Synaptojanin-1 (dot), Neurospora crassa [Q7SFD6]

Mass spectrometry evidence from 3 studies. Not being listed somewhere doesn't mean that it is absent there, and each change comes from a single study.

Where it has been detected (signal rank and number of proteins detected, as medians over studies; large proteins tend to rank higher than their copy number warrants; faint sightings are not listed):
conidia; #580 of 3600 (1 study)
mycelium; #670 of 3600 (1 study)
cultured cells; #1100 of 3200 (2 studies, 1000 to 1100)